**BAF chromatin remodeling complex subunit BCL7B (Bcl7b) in Rattus norvegicus [B1H245]**

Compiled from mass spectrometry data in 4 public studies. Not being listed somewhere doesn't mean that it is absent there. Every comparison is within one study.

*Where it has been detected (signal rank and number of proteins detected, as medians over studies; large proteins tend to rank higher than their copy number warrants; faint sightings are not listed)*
- prostate; #2500 of 3900 (1 study)
- neurointermediate lobe of pituitary; #3900 of 7000 (1 study)

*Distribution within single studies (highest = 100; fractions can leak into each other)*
- fractions of INS-1E cells: nucleus 100, membranes 27, whole 14, cytoplasm 12

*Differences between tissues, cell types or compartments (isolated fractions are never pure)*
- nucleus vs total lysate — Rattus norvegicus INS-1E cells — 6.9× higher (n=3)

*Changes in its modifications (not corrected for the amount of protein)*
- S118 phosphorylation (B1H245): myocardial hypertrophy and fibrosis model vs control — rat cardiac cells in an in vitro model of myocardial hypertrophy and fibrosis — 2.9× higher (n=3)